**Small molecules identified in semi-hard or soft goat cheese by LC-MS/MS**

Semi-hard or soft goat cheese was extracted with ethanol and analysed by reverse-phase liquid chromatography with tandem mass spectrometry in positive ion mode. Compounds were named by matching their fragment spectra against reference libraries. During ripening, milk proteins, mainly caseins, are broken down by enzymes into peptides and free amino acids.

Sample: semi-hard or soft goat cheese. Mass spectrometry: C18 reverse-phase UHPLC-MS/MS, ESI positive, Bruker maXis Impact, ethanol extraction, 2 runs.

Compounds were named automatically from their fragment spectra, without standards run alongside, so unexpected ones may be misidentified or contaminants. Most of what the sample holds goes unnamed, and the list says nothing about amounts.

| metabolite | runs identified in |
| --- | --- |
| pyroGlu-Pro | 2/2 |
| Tryptophan | 2/2 |
| Tyrosine | 2/2 |
| Tyrosyl-proline | 2/2 |
| Phe-C10:0 | 1/2 |
| Tetrahydroharman-3-carboxylic acid | 1/2 |
| Trp-Phe | 1/2 |
| Val-Pro-Pro | 1/2 |
| Valylproline | 1/2 |

Most of the identified compounds are small peptides and aromatic amino acids consistent with casein breakdown. They include Val-Pro-Pro, a tripeptide from milk casein known to inhibit angiotensin-converting enzyme. Tetrahydroharman-3-carboxylic acid is a tetrahydro-β-carboline that forms from tryptophan in fermented foods.